**RFX5 DNA-binding protein RFX5, Homo sapiens**

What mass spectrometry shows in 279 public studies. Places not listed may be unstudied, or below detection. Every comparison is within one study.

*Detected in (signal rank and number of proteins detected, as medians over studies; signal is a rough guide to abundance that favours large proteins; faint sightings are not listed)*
- thoracic aorta: rank 640 of 6800 (1 study)
- NCI-H929 cells: rank 1000 of 8500 (1 study)
- lentoid bodies: rank 1500 of 8700 (1 study)
- JJN-3 cells: rank 1600 of 8400 (1 study)
- patient-derived glioblastoma cells: rank 1200 of 4100 (1 study)
- mammary xenograft tumor (Homo sapiens with Mus musculus): rank 1800 of 8100 (1 study)
- LPS141 cells: rank 1700 of 6600 (1 study)
- RC-K8 cells: rank 1900 of 7800 (1 study)
- thymus: rank 1200 of 3100 (1 study)
- MEL202 R625G-DEG cells: rank 1900 of 7900 (1 study)
- AML cells: rank 1600 of 5400 (2 studies, 94 to 3200)
- cultured breast cell line: rank 1900 of 6900 (1 study)
- NALM-6 cells: rank 2100 of 8100 (1 study)
- skin-derived mast cells: rank 1600 of 4100 (1 study)
- cancer cell lines: rank 2200 of 7300 (1 study)
- CD34+ hematopoietic stem/progenitor cells: rank 2200 of 7000 (1 study)
- spleen: rank 1500 of 3200 (1 study)
- mobilized peripheral blood CD34+ cells: rank 2700 of 8300 (1 study)
- colorectal tumor: rank 2900 of 10000 (1 study)
- TEX cells: rank 2500 of 6800 (1 study)
- lymphoma cell lines: rank 2900 of 9100 (1 study)
- NB1 cells: rank 2800 of 8300 (2 studies, 1300 to 4400)
- SeAx cells: rank 1800 of 3500 (1 study)
- LM2 cells: rank 2700 of 7400 (1 study)
- THP-1 macrophages: rank 2400 of 5500 (3 studies, 2200 to 3300)
- OPM-2 cells: rank 2900 of 8100 (1 study)
- HMy2.C1R cells: rank 2900 of 7700 (1 study)
- T-ALL cells: rank 2900 of 7500 (1 study)
- MD55A3 cells: rank 3000 of 7700 (1 study)
- AMO-1 cells: rank 2100 of 3900 (2 studies, 1700 to 2600)
- leukemic stem/progenitor cells: rank 3000 of 7800 (1 study)
- MOLT-4 cells: rank 2600 of 5600 (2 studies, 2100 to 3000)
- SEM cells: rank 3100 of 8100 (1 study)
- OCI-AML3 cells: rank 2300 of 4300 (1 study)
- LP-1 cells: rank 3200 of 8100 (1 study)
- MCF7 and T47D cells: rank 3100 of 7400 (1 study)
- KMS-34 cells: rank 2500 of 4700 (1 study)
- JeKo-1 cells: rank 2800 of 5500 (1 study)
- BT40 cells: rank 2600 of 4600 (1 study)
- chronic lymphocytic leukemia cells: rank 2400 of 4000 (2 studies, 2200 to 2600)
- OCI-AML2 cells: rank 2500 of 4400 (1 study)
- 451Lu cells: rank 2400 of 4000 (1 study)
- HFFF-TERT fibroblasts (Homo sapiens with Human betaherpesvirus 5): rank 3400 of 7800 (1 study)
- peripheral blood mononuclear cells: rank 2900 of 5500 (2 studies, 2500 to 3300)
- THP-1 macrophages (Homo sapiens with Vaccinia virus): rank 3300 of 7200 (1 study)
- ERα-CALUX cells: rank 2700 of 4700 (1 study)
- K562 cells: rank 3300 of 6700 (4 studies, 2600 to 5000)
- tumor: rank 3200 of 6200 (1 study)
- KCNR cells: rank 3800 of 8700 (1 study)
- HEK293 cells: rank 3700 of 8200 (12 studies, middle half 2600 to 5100)
- BT-20 cells: rank 3700 of 8100 (1 study)
- VCaP cells: rank 3500 of 7100 (1 study)
- MV4-11 cells: rank 3500 of 7000 (4 studies, 2600 to 5800)
- iPSC-derived microglia: rank 3400 of 6700 (2 studies, 2800 to 4100)
- tonsil: rank 3000 of 5000 (1 study)
- MM.1S cells: rank 3500 of 6800 (5 studies, 1600 to 4700)
- Kasumi-1 cells: rank 2800 of 4500 (1 study)
- SK-N-BE(2) cells: rank 3400 of 6600 (2 studies, 3000 to 3900)
- bone marrow plasma cells: rank 3300 of 5900 (1 study)
- ovarian tumor: rank 3900 of 8100 (2 studies, 3500 to 4200)
- THP-1 cells: rank 3400 of 6100 (10 studies, middle half 2500 to 3800)
- A1847 cells: rank 2900 of 4400 (1 study)
- CD8+ CAR-T cells: rank 3500 of 6400 (1 study)
- dermal fibroblasts: rank 3300 of 5900 (1 study)
- SaOS-2 cells: rank 3200 of 5400 (2 studies, 1700 to 4700)
- cerebral organoids: rank 3700 of 6900 (2 studies, 2200 to 5100)
- CD4+ T cells: rank 3900 of 7700 (2 studies, 3500 to 4300)
- ARPE-19 cells: rank 4000 of 8300 (1 study)
- KBM-7 cells: rank 3900 of 7500 (1 study)
- PANC-1 cells: rank 4100 of 8400 (3 studies, 2400 to 5500)
- lung adenocarcinoma cells: rank 3800 of 7100 (2 studies, 2400 to 5200)
- EBC-1 cells: rank 3800 of 7100 (1 study)
- SK-MEL-28 cells: rank 4700 of 11000 (1 study)
- fibroblasts: rank 3900 of 7300 (1 study)
- HaCaT cells (Homo sapiens with Human alphaherpesvirus 1): rank 3700 of 6600 (1 study)
- fibroblasts (Homo sapiens with Murine respirovirus): rank 3900 of 7300 (1 study)
- HLE-B3 cells: rank 3100 of 4600 (1 study)
- TT cells: rank 4100 of 8100 (1 study)
- HEK293T cells: rank 4000 of 7400 (12 studies, middle half 3500 to 4700)
- RKO cells: rank 3900 of 7300 (1 study)
- breast tumor: rank 3800 of 6700 (1 study)
- SH-SY5Y cells: rank 4300 of 8400 (9 studies, middle half 3500 to 4600)
- A375 cells: rank 3800 of 6800 (7 studies, 2800 to 4700)
- mesenchymal stem cells: rank 3900 of 6900 (2 studies, 3700 to 4000)
- T cells: rank 3400 of 5300 (2 studies, 3300 to 3500)
- MCF-7 cells: rank 4100 of 7800 (10 studies, middle half 3300 to 4600)
- RPMI-8226 cells: rank 3700 of 6200 (2 studies, 3400 to 4100)
- DAOY cells: rank 4000 of 7000 (1 study)
- CD4+CCR6+ T cells: rank 3400 of 5000 (1 study)
- MFM223 and MDA-MB-231 cells: rank 4000 of 6900 (1 study)
- GSC456 glioblastoma stem cells: rank 4000 of 7000 (1 study)
- A2780 cells: rank 4200 of 7600 (2 studies, 4200 to 4300)
- melanoma cells: rank 4200 of 7400 (1 study)
- lung: rank 4800 of 9800 (2 studies, 4200 to 5400)
- KM12L4a cells: rank 3700 of 5600 (1 study)
- BT-549 cells: rank 4200 of 7200 (2 studies, 3900 to 4600)
- U1 cells (Homo sapiens with Human immunodeficiency virus 1): rank 4000 of 6400 (1 study)
- MDA-MB-468 cells: rank 5200 of 11000 (1 study)
- LNCaP AI cells: rank 4100 of 6700 (1 study)
- Jurkat cells: rank 4300 of 7500 (7 studies, 2200 to 5400)
- Ramos cells: rank 4100 of 6700 (2 studies, 4000 to 4200)
- Flp-In T-REx 293 cells: rank 4600 of 8300 (1 study)
- 22Rv1 cells: rank 4300 of 7300 (1 study)
- SD-1 cells: rank 3800 of 5700 (1 study)
- iPSC-derived neural cells: rank 4600 of 8300 (1 study)
- skin tumor: rank 4100 of 6500 (1 study)
- renal proximal tubular epithelial cells (Homo sapiens with BK polyomavirus): rank 4100 of 6400 (1 study)
- SUM159PT cells: rank 4300 of 7200 (1 study)
- peripheral blood leukemia cells: rank 3900 of 5800 (1 study)
- Mast97 cells: rank 4700 of 8700 (1 study)
- OCI-AML5 cells: rank 3900 of 5900 (1 study)
- 1BR3-hTERT cells: rank 4400 of 7400 (1 study)
- renal proximal tubular epithelial cells: rank 4100 of 6400 (1 study)
- SKM-1 cells: rank 4000 of 6000 (1 study)
- KYSE-270 cells: rank 4700 of 8300 (1 study)
- breast: rank 3900 of 5900 (1 study)
- PL-21 cells: rank 3900 of 5700 (1 study)
- HMC3 cells: rank 4700 of 8200 (1 study)
- HCCLM3 cells: rank 3900 of 5800 (1 study)
- proximal tubular epithelial cells: rank 4100 of 6400 (1 study)
- MIA PaCa-2 cells: rank 4200 of 6500 (4 studies, 3800 to 4500)
- ML-2 cells: rank 3900 of 5800 (1 study)
- U-87 MG cells: rank 4600 of 7900 (2 studies)
- COR-L24 cells: rank 4800 of 8500 (1 study)
- U937 cells: rank 4200 of 6400 (3 studies, 2200 to 4300)
- Ishikawa cells: rank 4300 of 6800 (1 study)
- iPSC-derived macrophages: rank 5000 of 9100 (1 study)
- Hs 578T cells: rank 4000 of 5800 (1 study)
- NCI-H2030 cells: rank 4100 of 6200 (1 study)
- cultured cancer cells: rank 4800 of 8300 (1 study)
- osteosarcoma cells: rank 4400 of 7100 (1 study)
- valve interstitial cells: rank 4600 of 7600 (1 study)
- PLB-985 cells: rank 4100 of 5900 (1 study)
- prostate cancer cells: rank 5200 of 9600 (1 study)
- liver metastasis: rank 4500 of 7000 (1 study)
- MAST109 cells: rank 5000 of 8700 (1 study)
- mesangial cells: rank 4500 of 6800 (1 study)
- A549 cells: rank 5000 of 8400 (4 studies, 3900 to 6300)
- iPSC-derived astrocytes (Homo sapiens with JC polyomavirus): rank 4700 of 7600 (1 study)
- BE(2)-C cells: rank 4700 of 7400 (1 study)
- SK-MEL-147 cells: rank 4900 of 8000 (1 study)
- MDA-MB-231 cells: rank 5300 of 9400 (3 studies, 5100 to 6100)
- iPSC-derived neuronal cells: rank 4800 of 7600 (1 study)
- A549 cells (Homo sapiens with Influenza A virus): rank 5200 of 8800 (2 studies, 4600 to 5800)
- prostate cancer organoids: rank 4700 of 7100 (1 study)
- Huh7 cells: rank 5800 of 11000 (1 study)
- LX-2 cells: rank 4800 of 7300 (2 studies, 4700 to 4800)
- LNCaP cells: rank 5000 of 7800 (2 studies, 4000 to 5900)
- SW620 cells: rank 4600 of 6800 (1 study)
- medulloblastoma: rank 5100 of 8200 (1 study)
- BLM cells: rank 5000 of 7700 (1 study)
- HT-1080 cells: rank 5200 of 8500 (2 studies, 4900 to 5500)
- foreskin fibroblasts: rank 5300 of 8800 (1 study)
- 1321N1 cells: rank 5900 of 11000 (1 study)
- fibroblasts (Homo sapiens with Human betaherpesvirus 5): rank 4700 of 6900 (1 study)
- T-REx-293 cells: rank 5400 of 8900 (1 study)
- medulloblastoma tumor: rank 5200 of 8300 (1 study)
- kidney tubulointerstitium: rank 4800 of 6800 (1 study)
- SU.86.86 cells: rank 5200 of 7900 (1 study)
- PC-3 cells: rank 5500 of 9000 (1 study)
- D283 Med cells: rank 5700 of 9600 (1 study)
- embryonic stem cells: rank 5300 of 8400 (2 studies, 4400 to 6200)
- MCF10A cells: rank 5200 of 7800 (2 studies, 4200 to 6100)
- induced neurons: rank 5200 of 7800 (2 studies, 3700 to 6700)
- gastric cancer cell lines: rank 5100 of 7500 (1 study)
- U2OS cells: rank 5700 of 9300 (2 studies, 5100 to 6300)
- Merkel cell carcinoma xenograft tumor (Homo sapiens with Mus musculus): rank 6100 of 11000 (1 study)
- induced pluripotent stem cells: rank 5500 of 8700 (2 studies, 4400 to 6600)
- NCI-H1975 cells: rank 5300 of 7900 (1 study)
- iPSC-derived cardiomyocytes: rank 6200 of 11000 (1 study)
- glioblastoma cells: rank 5500 of 8700 (2 studies, 4900 to 6200)
- GAMG cells: rank 5100 of 7400 (1 study)
- urothelial cells: rank 5200 of 7500 (1 study)
- SK-MEL-2 cells: rank 5400 of 8000 (1 study)
- NCI-H660 cells: rank 5900 of 9500 (1 study)
- embryoid bodies: rank 5800 of 8900 (1 study)
- HaCaT cells: rank 5600 of 8400 (3 studies, 4000 to 6000)
- HT-29 cells: rank 6000 of 9400 (2 studies)
- HCT116 cells: rank 5900 of 9000 (3 studies, 4400 to 6900)
- SNU-C5 cells (Homo sapiens with Escherichia coli): rank 6100 of 9100 (1 study)
- kidney tubular epithelial cells: rank 6200 of 9200 (1 study)

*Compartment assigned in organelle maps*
- nucleus: NCI-H2009 cells, HEK293 cells, iNeurons
- chromatin: A549 cells

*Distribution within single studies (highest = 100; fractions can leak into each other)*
- haematopoietic and lymphoid cancer cell lines 100, prostate cancer cell lines 74, autonomic ganglia cancer cell lines 67, urinary tract cancer cells 64, down to pleura cancer cell lines 37
- HCC1599 cells 100, HCC2157 cells 85, MDA-MB-453 cells 83, BT-549 cells 65, down to MDA-MB-468 cells 40
- A375 cells 100, RPMI-7951 cells 51, G-361 cells 49, SK-MEL-3 cells 35, down to SK-MEL-1 cells 15
- COG-LL-355h cells 100, TMD5 cells 79, COG-LL-394h cells 74, MHH-CALL-4 cells 69, down to MOLT-17 cells 32
- TT cells 100, COR-L24 cells 70, KYSE-270 cells 65, SU.86.86 cells 42
- HEK293T cells 100, RPE1 cells 66, U2OS cells 63, HCT116 cells 56
- fractions of neural stem cells: nucleus 100, whole 27, cytosol 9

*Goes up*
- human A431 epidermoid carcinoma cells; gefitinib (48 h) vs untreated, both with BCL6 siRNA: 1.3-fold (n=3)
- primary human brain astrocytes cultured from healthy cortical tissue; SARS-CoV-2 infection vs mock: 1.3-fold (n=3)
- primary human brain astrocytes cultured from healthy cortical tissue; HIV-1 and SARS-CoV-2 co-infection vs mock: 1.4-fold (n=3)
- cultured human cells; FBL knockdown vs scrambled control, 48 h: 1.3-fold (n=3)
- human cultured cells; cysteine vs untreated: 1.7-fold (n=3)
- human neural stem cells differentiated in culture for 14 days vs human neural stem cells in culture; 14 days of differentiation (PBS) vs undifferentiated: quantified only in PBS (n=3)
- embryoid bodies differentiated from human H9 embryonic stem cells vs human H9 embryonic stem cells; embryoid body differentiation vs undifferentiated stem cells: 1.7-fold (n=3)
- embryoid bodies differentiated from human HS980 embryonic stem cells vs human HS980 embryonic stem cells; embryoid body differentiation vs undifferentiated stem cells: 1.8-fold (n=3)
- human HEK293 cells; FLAG-UPF3A overexpression vs wild type: quantified only in UPF3A overexpression (n=4)
- human HEK293 cells; SDHA knockout vs control: 1.9-fold (n=3)
- human HEK293T cells; DMAC1 knockout vs wild type: 1.5-fold (n=3)
- human HT29 colorectal cancer cells; PHD2 and GSTP1 double knockout vs control: 1.6-fold (n=3)
- human hiPSC-derived Ngn2-induced neurons vs human hiPSCs; Ngn2-induced neurons (18 days) vs hiPSCs: 3.7-fold (n=2)
- H9 human embryonic stem cells differentiating into induced neurons by NGN2 induction; day 4 vs day 0 of neuronal differentiation: 1.3-fold (n=2)
- H9 human embryonic stem cells differentiating into induced neurons by NGN2 induction; day 6 vs day 0 of neuronal differentiation: 1.4-fold (n=2)
- H9 human embryonic stem cells differentiating into induced neurons by NGN2 induction; day 8 vs day 0 of neuronal differentiation: 1.9-fold (n=2)
- H9 human embryonic stem cells differentiating into induced neurons by NGN2 induction; day 10 vs day 0 of neuronal differentiation: 2.9-fold (n=2)
- H9 human embryonic stem cells differentiating into induced neurons by NGN2 induction; day 12 vs day 0 of neuronal differentiation: 1.9-fold (n=2)
- human iPSC-derived cells carrying doxycycline-inducible NGN2, cultured feeder-free; day 14 of neuronal induction vs undifferentiated iPSCs: quantified only in Day 14 neurons (n=3)
- human KOLF2.1J iPSCs differentiated into neurons in culture; day 3 of neuronal differentiation vs undifferentiated iPSCs: 1.9-fold (n=5)
- human KOLF2.1J iPSCs differentiated into neurons in culture; day 7 of neuronal differentiation vs undifferentiated iPSCs: 1.9-fold (n=5)
- human K029A melanoma cells; chronic BRAF-inhibitor resistant vs parental, both DMSO-treated: 1.4-fold (n=3)
- human NCI-H1944 lung adenocarcinoma cells; IFN-γ (24 h) vs no IFN-γ, both with PTP4A1 siRNA: 1.3-fold (n=3)
- human PaTu-8902 pancreatic cancer cells; 500 nM brequinar (7 days) vs DMSO: 1.6-fold (n=3)
- human PaTu-8902 pancreatic cancer cells; 5 uM brequinar (7 days) vs DMSO: 1.6-fold (n=3)
- human SH-SY5Y neuroblastoma cells; retinoic acid then retinoic acid plus TPA in 10% FBS for 6 days vs undifferentiated: 2.2-fold (n=3)
- human SH-SY5Y neuroblastoma cells; retinoic acid then retinoic acid plus TPA in 3% FBS for 6 days vs undifferentiated: 1.6-fold (n=3)
- human SW620 colorectal adenocarcinoma cells vs human SW480 colorectal adenocarcinoma cells; SW620 vs SW480 cells: 1.6-fold (n=3)

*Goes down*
- human A1847 ovarian cancer cells; thalidomide-degrader-resistant vs parental: 3.2-fold (n=4)
- human A375 melanoma cells; CR-1-31-B (10 nM, 36 h) vs DMSO: 2.1-fold (n=4)
- BRAF-inhibitor-resistant human A375R melanoma cells selected with PLX4032; CR-1-31-B (10 nM, 36 h) vs DMSO: 1.8-fold (n=4)
- primary B cells isolated from human peripheral blood and cultured; EBV infection (2 days) vs uninfected: 1.6-fold (n=3)
- primary B cells isolated from human peripheral blood and cultured; EBV infection (4 days) vs uninfected: 2.4-fold (n=3)
- primary B cells isolated from human peripheral blood and cultured; EBV infection (7 days) vs uninfected: 2.3-fold (n=3)
- primary B cells isolated from human peripheral blood and cultured; EBV infection (14 days) vs uninfected: 2.4-fold (n=3)
- primary B cells isolated from human peripheral blood and cultured; EBV infection (28 days) vs uninfected: 2.3-fold (n=3)
- human HCT116 colorectal cancer cells; BRG1 knockout after 8 months vs early time point: 1.3-fold (n=2)
- proliferative early-passage human IMR90 lung fibroblasts; Inflachromene (5 days) vs untreated: 1.7-fold (n=3)
- proliferative early-passage human IMR90 lung fibroblasts; DMAG-17 (3 days) vs untreated: 1.5-fold (n=3)
- human Ff-I01 iPSCs differentiated into hepatocyte-like cells in 2D culture; day 7 of differentiation vs day 0 iPSCs: 1.3-fold (n=3)
- human Ff-I01 iPSCs differentiated into hepatocyte-like cells in 2D culture; day 11 of differentiation vs day 0 iPSCs: 1.5-fold (n=3)
- human Ff-I01 iPSCs differentiated into hepatocyte-like cells in 2D culture; day 13 of differentiation vs day 0 iPSCs: 1.6-fold (n=3)
- human Ff-I01 iPSCs differentiated into hepatocyte-like cells in 2D culture; day 17 of differentiation vs day 0 iPSCs: 2.1-fold (n=2)
- human Ff-I01 iPSCs differentiated into hepatocyte-like cells in 2D culture; day 21 of differentiation vs day 0 iPSCs: 2.4-fold (n=3)
- human K562 chronic myeloid leukemia cells and their imatinib-resistant derivative ImR; imatinib-resistant ImR vs parental K562, both drug-free: 1.4-fold (n=4)
- human MDA-MB-231 breast cancer cells vs human MCF-10A breast epithelial cells; MDA-MB-231 triple-negative breast cancer cells vs non-tumorigenic MCF-10A cells: 1.8-fold (n=9)
- human ReNcell neural stem cells differentiated into neurons; day 18 vs day 0 of neuronal induction, 3D culture: 2.5-fold (n=2)
- human induced pluripotent stem cell-derived retinal pigment epithelium monolayers; 48 h after enzymatic dissociation vs undissociated monolayer: 1.3-fold (n=3)
- in vitro differentiated human SGBS adipocytes; 10 µM TBBPA vs DMSO (8 days): 2.6-fold (n=4)
- in vitro differentiated human SGBS adipocytes; 10 µM TCBPA vs DMSO (8 days): 1.8-fold (n=4)
- human SH-SY5Y neuroblastoma cells; differentiated vs undifferentiated, wild type: 3.3-fold (n=3)

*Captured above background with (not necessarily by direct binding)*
- streptavidin pull-downs of biotinylated proteins from human AD-293 cells transiently expressing BirA* fusions, grown with biotin; BirA*-TLK2 pull-down vs BirA* alone: 2.2-fold (n=9)
- anti-HA pull-downs from human cultured cells arrested in mitosis with nocodazole and treated with BI-2536; PLK1-3HA pull-down vs control pull-down: quantified only in PLK1-3HA (n=6)
- biotinylated DNA pull-downs from nuclear extracts of human glioblastoma stem cells; IQGAP3 promoter region 1 DNA pull-down vs control pull-down: 15-fold (n=2)
- biotinylated DNA pull-downs from nuclear extracts of human glioblastoma stem cells; IQGAP3 promoter region 2 DNA pull-down vs control pull-down: 16-fold (n=2)
- co-immunoprecipitations from human HEK293 cells; PLPBP co-immunoprecipitation vs control IgG: quantified only in PLPBP IP (n=4)
- anti-HA immunoprecipitates from human HEK293 cells stably expressing GFP or HA-tagged mouse iRhom2; wild-type iRhom2-3xHA pull-down vs GFP control: quantified only in wild-type iRhom2 (n=3)
- streptavidin pull-downs from human HEK293 cells; EHMT2-BirA*Flag pull-down vs BirA*Flag alone: 15-fold (n=3)
- streptavidin pull-downs from human HEK293 cells; tLT330-BirA*Flag pull-down vs BirA*Flag alone: 3.6-fold (n=3)
- streptavidin pull-downs from human HEK293T (Flp-In T-REx 293) cells with tetracycline-induced expression of the biotin ligase BirA*, grown with biotin; PSMA4-BirA* pull-down vs BirA* alone: 4.5-fold (n=4)
- streptavidin pull-downs of biotinylated proteins from human HEK293T cells expressing miniTurbo fusions; MAFG miniTurbo pull-down (DMSO) vs NLS-miniTurbo control: 44-fold (n=2)
- neutravidin pull-downs of biotinylated proteins from human NB4 cells expressing BirA ligase; C/EBPα p42-BirA vs BirA alone: 6-fold (n=8)
- neutravidin pull-downs of biotinylated proteins from human NB4 cells expressing BirA ligase; C/EBPα p30-BirA vs BirA alone: 3.4-fold (n=4)
- DNA affinity pull-downs from nuclear extracts of human U2OS cells treated with Nutlin-3a, using the PDCD4 promoter probe; wild-type PDCD4 promoter probe vs X-box deletion mutant probe: 9.6-fold (n=4)
- streptavidin pull-downs from human U2OS Flp-In T-REx cells expressing TurboID fusions, induced with tetracycline for 24 h; TurboID-TAp53β pull-down vs TurboID alone: quantified only in TAp53β (n=3)
- streptavidin pull-downs from human U2OS Flp-In T-REx cells expressing TurboID fusions, induced with tetracycline for 24 h; TurboID-Δ133p53β pull-down vs TurboID alone: quantified only in Δ133p53β (n=3)

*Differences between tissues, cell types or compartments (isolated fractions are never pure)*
- Homo sapiens CD4+ T cells; nucleus vs cytosol, resting cells: 8-fold higher (n=3)
- Homo sapiens HEK293F cells; nuclear fraction vs cytoplasmic fraction: 2.4-fold higher (n=4)
- human neural stem cells; nucleus vs whole cell input: 3.7-fold higher (n=4)
- human neural stem cells; nucleus vs cytosol: 10-fold higher (n=4)

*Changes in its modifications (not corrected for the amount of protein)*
- S10 phosphorylation (P48382): human HEL erythroleukemia cells carrying JAK2 V617F; YBX1 shRNA knockdown vs non-targeting shRNA: 2.5-fold higher (n=4)
- S10 phosphorylation (P48382): human OVCAR-8 ovarian cancer cells; brigatinib (2.5 µM, 24 h) vs untreated: 1.4-fold higher (n=3)
- S10 phosphorylation (P48382): human retinal pigment epithelial cells; okadaic acid vs untreated: 1.4-fold lower (n=3)
- S183 phosphorylation (P48382): human BT-474 cells; 10% serum (10 min) vs untreated: 36-fold higher (n=4)
- S183 phosphorylation (P48382): human RPE-1 retinal pigment epithelial cells; DYRK1A(WT)-SFB overexpression vs parental: 1.4-fold lower (n=4)
- S185 phosphorylation (P48382): FACS-sorted erythroid cells from in vitro differentiation of human CD34+ hematopoietic stem and progenitor cells; orthochromatic stage vs polychromatophilic stage: 2.3-fold higher (n=4)
- S185 phosphorylation (P48382): differentiated human SGBS adipocytes at day 12 vs human SGBS preadipocytes; differentiated adipocytes (solvent) vs preadipocytes: 1.7-fold lower (n=4)
- S185 phosphorylation (P48382): human U251 glioblastoma cells; 10 µM L41 (72 h) vs untreated: 2.1-fold higher (n=4)
- S308 phosphorylation (P48382): human BL-2 Burkitt lymphoma cells; 30 min anti-IgM stimulation vs unstimulated, both with DMSO solvent: 1.5-fold higher (n=2)
- S308 phosphorylation (P48382): human cardiac myocytes (HCM) in culture; 10% serum (10 min) vs untreated: 52-fold higher (n=4)
- S308 phosphorylation (P48382): human HaCaT cells; 10% serum (10 min) vs untreated: 85-fold higher (n=4)
- S347 phosphorylation (P48382): human PANC-1 pancreatic carcinoma cells; vvDD-IL2 vaccinia virus infection vs mock: 1.5-fold higher (n=4)
- S347 phosphorylation (P48382): human RPE-1 retinal pigment epithelial cells; kinase-dead DYRK1A(K188R)-SFB vs wild-type DYRK1A-SFB overexpression: 1.7-fold higher (n=4)
- S347 phosphorylation (P48382): human skin-derived mast cells cultured from skin; SCF (8 min) vs untreated: 4.7-fold higher (n=3)
- S347 phosphorylation (P48382): human skin-derived mast cells cultured from skin; SCF (30 min) vs untreated: 3.9-fold higher (n=3)
- S347 phosphorylation (P48382): human skin-derived mast cells cultured from foreskin tissue; SCF (8 min) vs untreated: 4.7-fold higher (n=3)
- S347 phosphorylation (P48382): human skin-derived mast cells cultured from foreskin tissue; SCF (30 min) vs untreated: 3.9-fold higher (n=3)
- S356 phosphorylation (P48382): human OVCAR5 ovarian cancer cells; cisplatin for 24 h vs untreated, V5 control cells: quantified only in V5 untreated (n=4)
- S356 phosphorylation (P48382): human OVCAR5 ovarian cancer cells; cisplatin for 24 h vs untreated, V5-CT45 cells: quantified only in CT45 untreated (n=4)
- S605 phosphorylation (P48382): human cardiac myocytes (HCM) in culture; 10% serum (10 min) vs untreated: 1.9-fold higher (n=4)
- S605 phosphorylation (P48382): human HaCaT cells; 10% serum (10 min) vs untreated: 4.5-fold higher (n=4)
- S605 phosphorylation (P48382): human ML-1 cells; 10% serum (10 min) vs untreated: 2-fold higher (n=4)